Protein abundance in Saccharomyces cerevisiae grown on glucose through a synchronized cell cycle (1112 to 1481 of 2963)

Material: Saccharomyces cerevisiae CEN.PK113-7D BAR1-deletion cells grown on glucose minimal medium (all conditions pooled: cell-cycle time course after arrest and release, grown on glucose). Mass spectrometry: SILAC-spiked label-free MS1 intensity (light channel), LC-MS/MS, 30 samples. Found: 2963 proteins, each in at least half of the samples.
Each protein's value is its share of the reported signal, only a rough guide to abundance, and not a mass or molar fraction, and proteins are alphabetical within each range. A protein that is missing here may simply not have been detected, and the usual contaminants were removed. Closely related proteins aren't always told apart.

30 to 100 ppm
* ABF1 ARS-binding factor 1
* ADI1 Acireductone dioxygenase
* AGX1 Alanine--glyoxylate aminotransferase 1
* ALD3 Aldehyde dehydrogenase [NAD(P)+] 2
* APD1 Actin patches distal protein 1
* ARP7 Actin-related protein 7
* ATP11 Protein ATP11, mitochondrial
* ATX1 Copper chaperone ATX1
* BNA4 Kynurenine 3-monooxygenase
* BNA5 Kynureninase
* CAR1 Arginase
* CDC11 Cell division control protein 11
* CDC39 General negative regulator of transcription subunit 1
* CIT2 Citrate synthase, peroxisomal
* CMS1 Protein CMS1
* COA6 Cytochrome c oxidase assembly factor 6
* CYB5 Cytochrome b5
* CYC8 General transcriptional corepressor CYC8
* DBP10 ATP-dependent RNA helicase DBP10
* DOG2 2-deoxyglucose-6-phosphate phosphatase 2
* DRE2 Fe-S cluster assembly protein DRE2
* DTD1 D-aminoacyl-tRNA deacylase
* EFG1 rRNA-processing protein EFG1
* ELP2 Elongator complex protein 2
* ELP3 Elongator complex protein 3
* EMP24 Endosomal protein P24B
* END3 Actin cytoskeleton-regulatory complex protein END3
* ENT3 Epsin-3
* ERG12 Mevalonate kinase
* ERG3 Delta(7)-sterol 5(6)-desaturase ERG3
* ERO1 Endoplasmic oxidoreductin-1
* ERP1 Protein ERP1
* EXG1 Glucan 1,3-beta-glucosidase I/II
* FIS1 Mitochondrial fission 1 protein
* FMP41 Oxaloacetate tautomerase FMP41, mitochondrial
* FRA1 Putative Xaa-Pro aminopeptidase FRA1
* GBP2 Serine/arginine (SR)-type shuttling mRNA binding protein GBP2
* GIM3 Prefoldin subunit 4
* GIM4 Prefoldin subunit 2
* GIR2 Protein GIR2
* GLC8 Protein GLC8
* GPA1 Guanine nucleotide-binding protein alpha-1 subunit
* HAT1 Histone acetyltransferase type B catalytic subunit
* HBN1 Putative nitroreductase HBN1
* HBS1 Elongation factor 1 alpha-like protein
* HFD1 Fatty aldehyde dehydrogenase HFD1
* HIS6 1-(5-phosphoribosyl)-5-[(5-phosphoribosylamino)methylideneamino] imidazole-4-carboxamide isomerase
* HSP42 Heat shock protein 42
* IMD2 Inosine-5'-monophosphate dehydrogenase 2
* IMG2 Large ribosomal subunit protein mL49
* IRC24 Benzil reductase ((S)-benzoin forming) IRC24
* ISU1 Iron sulfur cluster assembly protein 1, mitochondrial
* KRE2 Glycolipid 2-alpha-mannosyltransferase
* LAP2 Leucine aminopeptidase 2
* LSB1 LAS seventeen-binding protein 1
* LSM7 LSM complex subunit LSM7
* LTP1 Low molecular weight phosphotyrosine protein phosphatase
* MAK16 Protein MAK16
* MAL12/MAL32 Alpha-glucosidase MAL12
* MDG1 Signal transduction protein MDG1
* MET12 Methylenetetrahydrofolate reductase 1
* MET2 Homoserine O-acetyltransferase
* MEX67 mRNA export factor MEX67
* MGR3 Mitochondrial inner membrane i-AAA protease supercomplex subunit MGR3
* MHR1 Large ribosomal subunit protein mL67
* MIC26 MICOS subunit MIC26
* MNN2 Alpha-1,2-mannosyltransferase MNN2
* MNN9 Mannan polymerase complexes subunit MNN9
* MPP10 U3 small nucleolar RNA-associated protein MPP10
* MRD1 Multiple RNA-binding domain-containing protein 1
* MRH1 Protein MRH1
* MRP51 Small ribosomal subunit protein bS1m
* MRPL11 Large ribosomal subunit protein uL10m
* MRPL15 Large ribosomal subunit protein mL57
* MRPL17 Large ribosomal subunit protein mL46
* MRPL20 Large ribosomal subunit protein mL58
* MRPL22 Large ribosomal subunit protein uL22m
* MRPL23 Large ribosomal subunit protein uL13m
* MRPL24 Large ribosomal subunit protein bL28m
* MRPL31 Large ribosomal subunit protein mL60
* MRPL33 Large ribosomal subunit protein uL30m
* MRPL35 Large ribosomal subunit protein mL38
* MRPL49 Large ribosomal subunit protein bL21m
* MRPL9 Large ribosomal subunit protein uL3m
* MRPS17 Small ribosomal subunit protein uS17m
* MRPS18 Small ribosomal subunit protein uS11m
* MRPS8 Small ribosomal subunit protein uS8m
* MRPS9 Small ribosomal subunit protein uS9m
* NAB2 Nuclear polyadenylated RNA-binding protein NAB2
* NAN1 NET1-associated nuclear protein 1
* NBR9 Endonuclease NBR9
* NHP6A Non-histone chromosomal protein 6A
* NMA1 Nicotinamide/nicotinic acid mononucleotide adenylyltransferase 1
* NNT1 Protein N-terminal and lysine N-methyltransferase EFM7
* NOB1 20S-pre-rRNA D-site endonuclease NOB1
* NOP4 Nucleolar protein 4
* NOP53 Ribosome biogenesis protein NOP53
* NPL4 Nuclear protein localization protein 4
* NUP60 Nucleoporin NUP60
* OM14 Mitochondrial outer membrane protein OM14
* OST1 Dolichyl-diphosphooligosaccharide--protein glycosyltransferase subunit 1
* PAC10 Prefoldin subunit 3
* PAT1 Deadenylation-dependent mRNA-decapping factor PAT1
* PFD1 Prefoldin subunit 1
* PLP2 Phosducin-like protein 2
* PMT1 Dolichyl-phosphate-mannose--protein mannosyltransferase 1
* POX1 Acyl-coenzyme A oxidase
* PRC1 Carboxypeptidase Y
* PRS4 Ribose-phosphate pyrophosphokinase 4
* PSG1 PMA1 stabilization in the Golgi protein 1
* PSP2 Protein PSP2
* PTI1 Protein PTI1
* PUP3 Proteasome subunit beta type-3
* RCF2 Respiratory supercomplex factor 2, mitochondrial
* RCL1 rRNA processing protein RCL1
* REE1 Regulation of enolase protein 1
* RET1 DNA-directed RNA polymerase III subunit RPC2
* RFC3 Replication factor C subunit 3
* RGD2 Rho-GTPase-activating protein RGD2
* RMD9 RNA-binding protein RMD9, mitochondrial
* ROK1 ATP-dependent RNA helicase ROK1
* RPB3 DNA-directed RNA polymerase II subunit RPB3
* RPB4 DNA-directed RNA polymerase II subunit RPB4
* RPB8 DNA-directed RNA polymerases I, II, and III subunit RPABC3
* RPC19 DNA-directed RNA polymerases I and III subunit RPAC2
* RPF1 Ribosome production factor 1
* RPM2 Ribonuclease P protein component, mitochondrial
* RRP7 Ribosomal RNA-processing protein 7
* RRP9 Ribosomal RNA-processing protein 9
* RSA4 Ribosome assembly protein 4
* RSM19 Small ribosomal subunit protein uS19m
* RSM28 Small ribosomal subunit protein mS46
* RSM7 Small ribosomal subunit protein uS7m
* RTT102 Regulator of Ty1 transposition protein 102
* SDO1 Ribosome maturation protein SDO1
* SEC28 Coatomer subunit epsilon
* SEC4 Ras-related protein SEC4
* SEC63 Protein translocation protein SEC63
* SEC72 Translocation protein SEC72
* SFC1 Succinate/fumarate mitochondrial transporter
* SHS1 Seventh homolog of septin 1
* SKI8 Antiviral protein SKI8
* SLF1 Protein SLF1
* SLT2 Mitogen-activated protein kinase SLT2/MPK1
* SLY1 Protein SLY1
* SMI1 Cell wall assembly regulator SMI1
* SMT3 Ubiquitin-like protein SMT3
* SNF4 5'-AMP-activated protein kinase subunit gamma
* SNX3 Sorting nexin-3
* SOF1 Protein SOF1
* SRP21 Signal recognition particle subunit SRP21
* SSA3 Heat shock protein SSA3
* SSQ1 Iron-sulfur cluster biogenesis chaperone, mitochondrial
* STE23 A-factor-processing enzyme
* SVL3 Styryl dye vacuolar localization protein 3
* SXM1 Importin beta SMX1
* SYP1 Suppressor of yeast profilin deletion
* TAE1 Alpha N-terminal protein methyltransferase 1
* TCB1 Tricalbin-1
* TFG1 Transcription initiation factor IIF subunit alpha
* TIM8 Mitochondrial import inner membrane translocase subunit TIM8
* TMA108 Protein TMA108
* TOM71 Protein TOM71
* TOS1 Probable circularly permuted 1,3-beta-glucanase TOS1
* TRM7 tRNA (cytidine(32)/guanosine(34)-2'-O)-methyltransferase
* TRM82 tRNA (guanine-N(7)-)-methyltransferase non-catalytic subunit TRM82
* TRX3 Thioredoxin-3, mitochondrial
* TY1A-JR2 Transposon Ty1-JR2 Gag polyprotein
* TY1B-OL Transposon Ty1-OL Gag-Pol polyprotein
* TYR1 Prephenate dehydrogenase [NADP(+)]
* UBA2 Ubiquitin-activating enzyme E1-like
* UBX4 UBX domain-containing protein 4
* UFD4 Ubiquitin fusion degradation protein 4
* UTP11 U3 small nucleolar RNA-associated protein 11
* UTP13 U3 small nucleolar RNA-associated protein 13
* UTP21 U3 small nucleolar RNA-associated protein 21
* UTP22 U3 small nucleolar RNA-associated protein 22
* VPH1 V-type proton ATPase subunit a, vacuolar isoform
* VPS4 Vacuolar protein sorting-associated protein 4
* VPS74 Vacuolar protein sorting-associated protein 74
* VTC4 Vacuolar transporter chaperone complex subunit 4
* YBR085C-A Uncharacterized protein YBR085C-A
* YCR087C-A UPF0743 protein YCR087C-A
* YDL085C-A SERF-like protein YDL085C-A
* YER134C Putative magnesium-dependent phosphatase YER134C
* YFR006W Uncharacterized peptidase YFR006W
* YGP1 Protein YGP1
* YGR266W Uncharacterized protein YGR266W
* YHR112C Uncharacterized trans-sulfuration enzyme YHR112C
* YIL002W-A Uncharacterized protein YIL002W-A
* YIM1 Protein YIM1
* YJU3 Monoglyceride lipase
* YKE2 Prefoldin subunit 6
* YKL063C Uncharacterized protein YKL063C
* YLH47 LETM1 domain-containing protein YLH47, mitochondrial
* YMR178W Uncharacterized protein YMR178W
* YOR131C Uncharacterized hydrolase YOR131C
* YOR283W Broad-specificity phosphatase YOR283W
* YPD1 Phosphorelay intermediate protein YPD1
* YPT52 GTP-binding protein YPT52

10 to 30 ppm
* ADH4 Alcohol dehydrogenase 4
* ADH5 Alcohol dehydrogenase 5
* AFG3 Mitochondrial inner membrane m-AAA protease component YTA10
* AIM21 Altered inheritance of mitochondria protein 21
* ALB1 Ribosome biogenesis protein ALB1
* APN1 Apurinic-apyrimidinic endonuclease 1
* ARC15 Actin-related protein 2/3 complex subunit 5
* ARE2 Sterol O-acyltransferase 2
* ARP5 Actin-related protein 5
* BCS1 Mitochondrial chaperone BCS1
* BDF1 Bromodomain-containing factor 1
* BRO1 Vacuolar-sorting protein BRO1
* CBF1 Centromere-binding protein 1
* CCR4 CCR4-Not complex 3'-5'-exoribonuclease subunit Ccr4
* CDC73 Cell division control protein 73
* CGR1 rRNA-processing protein CGR1
* CHO2 Phosphatidylethanolamine N-methyltransferase
* CKA1 Casein kinase II subunit alpha
* CKB1 Casein kinase II subunit beta
* CKB2 Casein kinase II subunit beta'
* CKI1 Choline kinase
* CMK2 Calcium/calmodulin-dependent protein kinase II
* CMP2 Serine/threonine-protein phosphatase 2B catalytic subunit A2
* CNB1 Calcineurin subunit B
* COQ5 2-methoxy-6-polyprenyl-1,4-benzoquinol methylase, mitochondrial
* CYT1 Cytochrome c1, heme protein, mitochondrial
* DIM1 Dimethyladenosine transferase
* DIP2 U3 small nucleolar RNA-associated protein 12
* DIS3 Exosome complex exonuclease DIS3
* DOA1 Protein DOA1
* DOM34 Protein DOM34
* DOT5 Peroxiredoxin DOT5
* DPL1 Sphingosine-1-phosphate lyase
* DUS3 tRNA-dihydrouridine(47) synthase [NAD(P)(+)]
* EAP1 Protein EAP1
* EDC3 Enhancer of mRNA-decapping protein 3
* ENP2 Ribosome biogenesis protein ENP2
* ENT5 Epsin-5
* ERG27 3-keto-steroid reductase ERG27
* ERG29 Ergosterol biosynthesis protein 29
* ERV46 ER-derived vesicles protein ERV46
* FOL1 Folic acid synthesis protein FOL1
* GAS5 1,3-beta-glucanosyltransferase GAS5
* GCD7 Translation initiation factor eIF2B subunit beta
* GDA1 Guanosine-diphosphatase
* GET4 Golgi to ER traffic protein 4
* GIN4 Serine/threonine-protein kinase GIN4
* GPH1 Glycogen phosphorylase
* GTT1 Glutathione S-transferase 1
* HHO1 Histone H1
* HPA3 D-amino-acid N-acetyltransferase HPA3
* HST2 NAD-dependent protein deacetylase HST2
* HTZ1 Histone H2A.Z
* IFA38 Very-long-chain 3-oxoacyl-CoA reductase
* IMG1 Large ribosomal subunit protein bL19m
* INP52 Polyphosphatidylinositol phosphatase INP52
* IST1 Vacuolar protein sorting-associated protein IST1
* KEL1 Kelch repeat-containing protein 1
* KEL3 Kelch repeat-containing protein 3
* KTI12 Protein KTI12
* KTR1 Alpha-1,2 mannosyltransferase KTR1
* LCB1 Serine palmitoyltransferase 1
* LCB4 Sphingoid long chain base kinase 4
* LOT6 NAD(P)H-dependent FMN reductase LOT6
* LRP1 Exosome complex protein LRP1
* LSM1 LSM1-LSM7 complex subunit LSM1
* LSM2 LSM complex subunit LSM2
* LSM4 LSM complex subunit LSM4
* MAK21 Ribosome biogenesis protein MAK21
* MCM6 DNA replication licensing factor MCM6
* MOG1 Nuclear import protein MOG1
* MPM1 Mitochondrial peculiar membrane protein 1
* MRP21 Small ribosomal subunit protein bS21m
* MRPL16 Large ribosomal subunit protein uL16m
* MRPL38 Large ribosomal subunit protein uL14m
* MRPL7 Large ribosomal subunit protein uL5m
* MRPS16 Small ribosomal subunit protein bS16m
* MSC7 Putative aldehyde dehydrogenase-like protein YHR039C
* NAT5 N-alpha-acetyltransferase NAT5
* NET1 Nucleolar protein NET1
* NGL2 RNA exonuclease NGL2
* NNR2 ATP-dependent (S)-NAD(P)H-hydrate dehydratase
* NOP14 Nucleolar complex protein 14
* NOP9 Nucleolar protein 9
* NPC2 Phosphatidylglycerol/phosphatidylinositol transfer protein
* NPL6 Chromatin structure-remodeling complex subunit RSC7
* NSA1 Ribosome biogenesis protein NSA1
* NUP159 Nucleoporin NUP159
* OSH6 Oxysterol-binding protein homolog 6
* OXP1 5-oxoprolinase
* PAM18 Mitochondrial import inner membrane translocase subunit TIM14
* PAN6 Pantoate--beta-alanine ligase
* PBY1 Probable tubulin--tyrosine ligase PBY1
* PDR5 Pleiotropic ABC efflux transporter of multiple drugs
* PEX14 Peroxisomal membrane protein PEX14
* PEX30 Peroxisomal membrane protein PEX30
* PHO85 Cyclin-dependent protein kinase PHO85
* PMT2 Dolichyl-phosphate-mannose--protein mannosyltransferase 2
* POL5 rDNA transcriptional regulator POL5
* PST1 Cell wall mannoprotein PST1
* PUF3 mRNA-binding protein PUF3
* PUS4 tRNA pseudouridine synthase 4
* PXR1 Protein PXR1
* PYK2 Pyruvate kinase 2
* RAD27 Flap endonuclease 1
* RAV1 Regulator of V-ATPase in vacuolar membrane protein 1
* RBK1 Ribokinase
* REI1 Cytoplasmic 60S subunit biogenesis factor REI1
* RFS1 Protein RFS1
* RGI1 Respiratory growth induced protein 1
* RIM11 Serine/threonine-protein kinase RIM11/MSD1
* RIO2 Serine/threonine-protein kinase RIO2
* RIX7 Ribosome biogenesis ATPase RIX7
* RML2 Large ribosomal subunit protein uL2m
* RPA12 DNA-directed RNA polymerase I subunit RPA12
* RPO31 DNA-directed RNA polymerase III subunit RPC1
* RQC2 Ribosome quality control complex subunit 2
* RRF1 Ribosome-recycling factor, mitochondrial
* RRP17 Ribosomal RNA-processing protein 17
* RRP4 Exosome complex component RRP4
* RRP6 Exosome complex exonuclease RRP6
* RRS1 Regulator of ribosome biosynthesis
* RSM25 Small ribosomal subunit protein mS23
* RTG2 Retrograde regulation protein 2
* RTT103 Regulator of Ty1 transposition protein 103
* SDS23 Protein SDS23
* SEC62 Translocation protein SEC62
* SEC66 Translocation protein SEC66
* SEG1 Eisosome protein SEG1
* SEH1 Nucleoporin SEH1
* SEY1 Protein SEY1
* SPC3 Signal peptidase complex subunit 3
* SRP72 Signal recognition particle subunit SRP72
* SSP120 Protein SSP120
* SST2 Protein SST2
* STF1 F(1)-ATPase inhibitor STF1, mitochondrial
* STH1 Nuclear protein STH1/NPS1
* STO1 Nuclear cap-binding protein complex subunit 1
* SUC2 Invertase 2
* TAN1 tRNA acetyltransferase TAN1
* TFG2 Transcription initiation factor IIF subunit beta
* TFS1 Carboxypeptidase Y inhibitor
* TOP2 DNA topoisomerase 2
* TRM112 Multifunctional methyltransferase subunit TRM112
* TRM2 tRNA (uracil(54)-C(5))-methyltransferase
* TRM5 tRNA (guanine(37)-N(1))-methyltransferase
* TSC13 Very-long-chain enoyl-CoA reductase
* TUM1 Thiosulfate sulfurtransferase TUM1
* TY1B-PR2/TY1B-ML1 Transposon Ty1-PR2 Gag-Pol polyprotein
* TY2B-GR2/TY2B-F Transposon Ty2-GR2 Gag-Pol polyprotein
* UBC9 SUMO-conjugating enzyme UBC9
* UBP2 Ubiquitin carboxyl-terminal hydrolase 2
* UTP10 U3 small nucleolar RNA-associated protein 10
* UTP14 U3 small nucleolar RNA-associated protein 14
* UTP25 U3 small nucleolar RNA-associated protein 25
* UTP6 U3 small nucleolar RNA-associated protein 6
* VID27 Vacuolar import and degradation protein 27
* YBL028C UPF0642 protein YBL028C
* YBR137W UPF0303 protein YBR137W
* YGL117W Uncharacterized protein YGL117W
* YGR210C Uncharacterized GTP-binding protein YGR210C
* YHR127W Uncharacterized protein YHR127W
* YLR257W Uncharacterized protein YLR257W
* YLR287C Uncharacterized protein YLR287C
* YMR130W Uncharacterized protein YMR130W
* YNL108C Uncharacterized protein YNL108C
* YPK1 Serine/threonine-protein kinase YPK1
* YPR172W Pyridoxamine 5'-phosphate oxidase homolog
* YRB2 Ran-specific GTPase-activating protein 2
* YSC84 Protein YSC84